Smarcb1 SWI/SNF-related matrix-associated actin-dependent regulator of chromatin subfamily B member 1 in Mus musculus (entries 1 to 152 of 305)

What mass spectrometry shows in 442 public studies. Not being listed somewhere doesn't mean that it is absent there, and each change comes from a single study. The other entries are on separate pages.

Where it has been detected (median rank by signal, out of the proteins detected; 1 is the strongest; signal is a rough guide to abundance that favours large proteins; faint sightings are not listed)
  forebrain excitatory neurons [no. 530 of 4700 (1 study)]
  inhibitory forebrain neurons [no. 490 of 3800 (1 study)]
  mini-oocytes [no. 640 of 6000 (1 study)]
  orthotopic ovarian tumor [no. 310 of 930 (1 study)]
  γδT17 cells [no. 920 of 6100 (1 study)]
  hematopoietic stem cells [no. 840 of 5100 (2 studies, 700 to 980)]
  retinal progenitor cells [no. 850 of 4700 (1 study)]
  bone marrow pro/pre-B cells [no. 840 of 4200 (1 study)]
  intestinal crypts [no. 880 of 3800 (2 studies, 690 to 1100)]
  induced regulatory T cells [no. 920 of 3800 (1 study)]
  neuroblastoma tumor [no. 1400 of 8200 (2 studies, 1000 to 1700)]
  bone marrow inflammatory monocytes [no. 1300 of 6700 (1 study)]
  blood progenitor cells [no. 1400 of 8300 (1 study)]
  marginal zone B cells [no. 1100 of 4900 (1 study)]
  splenic marginal zone B cells [no. 1100 of 4900 (1 study)]
  pluripotent stem cells [no. 1400 of 7000 (1 study)]
  B cells [no. 1300 of 6000 (3 studies, 1200 to 3800)]
  MEF cells [no. 1200 of 5100 (1 study)]
  CGR8 cells [no. 1300 of 6000 (1 study)]
  anterior presomitic mesoderm [no. 1500 of 7500 (1 study)]
  posterior presomitic mesoderm [no. 1500 of 7400 (1 study)]
  spinal cord macrophages [no. 1600 of 8400 (1 study)]
  embryo head [no. 1500 of 7400 (1 study)]
  activated B cells [no. 1600 of 7800 (2 studies, 1500 to 1600)]
  naive CD4+ T cells [no. 1100 of 3500 (4 studies, 760 to 1700)]
  thymus [no. 1600 of 7900 (2 studies)]
  somites [no. 1600 of 7500 (1 study)]
  cardiac outflow tract [no. 1500 of 6200 (1 study)]
  muscle stem cells [no. 1400 of 5900 (2 studies, 1400 to 1500)]
  pre-B cells [no. 1000 of 3000 (2 studies, 940 to 1100)]
  spleen B cells [no. 1500 of 5900 (2 studies, 1400 to 1500)]
  cortical neurons (Mus musculus with West Nile virus) [no. 1300 of 4800 (1 study)]
  embryonic cerebral cortex [no. 1500 of 6200 (2 studies, 1400 to 1600)]
  tail tendon [no. 920 of 2300 (1 study)]
  hepatoma cells [no. 1800 of 8600 (1 study)]
  KP-1 cells [no. 1200 of 3600 (1 study)]
  cancer-associated fibroblasts [no. 1400 of 5500 (1 study)]
  naive CD8+ T cells [no. 1300 of 4700 (2 studies, 1300 to 1400)]
  head [no. 1500 of 5800 (1 study)]
  neural retina [no. 1600 of 6200 (2 studies, 1000 to 2100)]
  Hoxb8 progenitor cells [no. 1400 of 4800 (1 study)]
  nucleus pulposus [no. 1300 of 4300 (1 study)]
  hematopoietic progenitor cells [no. 1600 of 6600 (1 study)]
  microglia [no. 1600 of 6100 (8 studies, middle half 1400 to 1800)]
  fetal liver HSPCs [no. 1300 of 3800 (1 study)]
  glomerulus [no. 1700 of 6300 (3 studies, 1400 to 2300)]
  preMegE bone marrow progenitors [no. 1400 of 4200 (1 study)]
  T cells [no. 1500 of 5100 (4 studies, 1000 to 2200)]
  CD8+ T cells [no. 1700 of 6600 (13 studies, middle half 1600 to 1900)]
  cytotoxic T cells [no. 1700 of 6600 (5 studies, 1400 to 1900)]
  cortical cultures (Mus musculus with Human alphaherpesvirus 1) [no. 1400 of 4100 (1 study)]
  ovary [no. 1800 of 6900 (2 studies, 1400 to 2200)]
  AML cells [no. 1600 of 5600 (1 study)]
  lineage-negative bone marrow cells [no. 1400 of 4000 (1 study)]
  Ba/F3 cells [no. 1500 of 4900 (3 studies, 1400 to 2600)]
  CD4+ T cells [no. 1800 of 6600 (8 studies, middle half 1500 to 2100)]
  cortical GFP-negative cells [no. 1400 of 3900 (2 studies)]
  mammary tumor cells [no. 1200 of 2800 (2 studies, 1100 to 1200)]
  neocortex [no. 1600 of 5100 (1 study)]
  KPK cells [no. 1400 of 3700 (1 study)]
  preCFU-E bone marrow progenitors [no. 1500 of 4400 (1 study)]
  dentate gyrus granule cell layer [no. 1400 of 3700 (1 study)]
  activated CD4+ T cells [no. 1500 of 4600 (2 studies, 1200 to 1900)]
  spinal cord neural stem cells [no. 1700 of 5400 (1 study)]
  Hepa 1-6 cells [no. 1800 of 6100 (2 studies, 1500 to 2000)]
  cortical cultures [no. 1500 of 4200 (1 study)]
  IMG microglial cells [no. 2000 of 7800 (2 studies, 1700 to 2400)]
  cortical neurons [no. 1800 of 5800 (6 studies, 820 to 3400)]
  intestinal epithelial cells [no. 2000 of 7300 (1 study)]
  neural stem cells [no. 1500 of 4000 (3 studies, 1500 to 1800)]
  leukemia stem cells [no. 1800 of 6100 (2 studies, 1600 to 2100)]
  LSK hematopoietic stem and progenitor cells [no. 920 of 1500 (1 study)]
  CLU177 cells [no. 1500 of 4100 (1 study)]
  brain endothelial cells [no. 1800 of 5500 (3 studies, 1400 to 3400)]
  embryonic stem cells [no. 1700 of 5000 (25 studies, middle half 1300 to 1900)]
  natural killer cells [no. 1600 of 4600 (2 studies, 1400 to 1800)]
  full-grown oocytes [no. 1600 of 4200 (1 study)]
  gastruloids [no. 1700 of 5000 (1 study)]
  cerebellum [no. 1900 of 6000 (7 studies, 530 to 4100)]
  Th17 cells [no. 1900 of 6000 (1 study)]
  C2C12 cells [no. 1900 of 6100 (2 studies, 1800 to 2000)]
  fibroblasts [no. 2000 of 6400 (2 studies, 1500 to 2400)]
  kidney medullary cells [no. 1600 of 4200 (1 study)]
  spermatogonia [no. 1900 of 5900 (2 studies, 1800 to 2000)]
  MutuDC cells [no. 2000 of 6400 (1 study)]
  kidney glomerulus [no. 2400 of 8800 (1 study)]
  spleen [no. 2100 of 7000 (10 studies, middle half 1800 to 3000)]
  splenic red pulp macrophages [no. 2000 of 6400 (1 study)]
  lung adenocarcinoma cells [no. 1900 of 5500 (1 study)]
  pancreatic epithelial cells [no. 1900 of 5400 (1 study)]
  bone marrow neutrophils [no. 1600 of 3800 (2 studies, 1500 to 1700)]
  macrophages [no. 1900 of 5500 (2 studies, 1700 to 2100)]
  embryonic fibroblasts [no. 2000 of 5900 (22 studies, middle half 1600 to 2400)]
  T-cell blasts [no. 1700 of 4100 (1 study)]
  bone marrow-derived dendritic cells [no. 1500 of 3200 (1 study)]
  Neuro-2a cells [no. 1900 of 5200 (2 studies, 1400 to 2500)]
  retina [no. 1900 of 4800 (7 studies, 1300 to 2400)]
  testis [no. 2400 of 7200 (5 studies, 2100 to 3500)]
  mIMCD-3 cells [no. 2000 of 5100 (2 studies, 1900 to 2100)]
  small intestine epithelium [no. 1800 of 4200 (2 studies, 1600 to 2100)]
  skin fibroblasts [no. 2000 of 5400 (1 study)]
  activated splenocytes [no. 2000 of 5000 (1 study)]
  spinal cord stem cell cultures [no. 2000 of 4900 (1 study)]
  AML12 cells [no. 2200 of 5800 (2 studies, 2000 to 2300)]
  glomeruli [no. 2800 of 9700 (1 study)]
  paw skin [no. 2400 of 6900 (2 studies)]
  cortical thymic epithelial cells [no. 1600 of 2900 (1 study)]
  mesangial cells [no. 1700 of 3500 (1 study)]
  lens [no. 1600 of 3200 (1 study)]
  bone marrow [no. 2500 of 7600 (2 studies, 2400 to 2700)]
  calvaria [no. 2000 of 4600 (1 study)]
  spleen T cells [no. 1700 of 3300 (1 study)]
  blastocyst [no. 2000 of 4400 (3 studies, 1800 to 2600)]
  iKras PDAC cells [no. 2100 of 5100 (1 study)]
  tenocytes [no. 2300 of 6200 (1 study)]
  BV-2 cells [no. 2400 of 6200 (3 studies, 1900 to 3000)]
  bone marrow monocytes [no. 1900 of 4100 (1 study)]
  J774A.1 cells [no. 2400 of 5900 (1 study)]
  stomach [no. 2700 of 7700 (3 studies, 2600 to 3300)]
  glomerular endothelial cells [no. 2000 of 4000 (1 study)]
  intestinal organoids [no. 2300 of 5300 (2 studies, 2200 to 2400)]
  B16-F10 cells [no. 2700 of 7400 (1 study)]
  RAW264.7 cells [no. 2300 of 5100 (4 studies, 1300 to 3000)]
  NIH-3T3 cells [no. 2300 of 5300 (6 studies, 1600 to 2700)]
  pancreatic cancer organoids [no. 2300 of 5100 (1 study)]
  granulosa cells [no. 1800 of 3200 (1 study)]
  Hoxb8-derived neutrophils [no. 2000 of 3900 (1 study)]
  hippocampal CA pyramidal cell layer [no. 2000 of 3800 (1 study)]
  small cell lung cancer cells [no. 2400 of 5700 (1 study)]
  embryo [no. 2400 of 5400 (2 studies, 1600 to 3200)]
  LLC cells [no. 2400 of 5500 (1 study)]
  NCU10K cells [no. 2000 of 3600 (1 study)]
  MIN6 cells [no. 2500 of 5600 (2 studies, 2000 to 2900)]
  podocytes [no. 2400 of 5500 (2 studies, 2200 to 2700)]
  E0771 cells [no. 2600 of 6000 (1 study)]
  gonadal white adipocytes [no. 2900 of 7600 (1 study)]
  lung [no. 2600 of 6300 (13 studies, middle half 2500 to 3300)]
  liver-recruited macrophages [no. 2300 of 4600 (1 study)]
  peritoneal exudate cells [no. 2300 of 4700 (1 study)]
  primary myoblasts [no. 2400 of 5000 (2 studies, 1800 to 2900)]
  midbrain [no. 2400 of 5100 (1 study)]
  cultured microglia [no. 2800 of 7000 (1 study)]
  jejunum [no. 2800 of 6700 (2 studies, 2500 to 3100)]
  muscle satellite cells [no. 1800 of 2700 (1 study)]
  adipose tissue [no. 2800 of 6500 (1 study)]
  primary neurons [no. 3300 of 9200 (1 study)]
  Paneth cells [no. 2300 of 4600 (1 study)]
  pancreatic islets [no. 2900 of 7200 (4 studies, 1800 to 4200)]
  forebrain [no. 3000 of 7600 (1 study)]
  oocytes [no. 2400 of 4700 (2 studies, 1900 to 2900)]
  alveolar type 2 cells [no. 2100 of 3700 (1 study)]
  lymph node T cells [no. 2900 of 7000 (1 study)]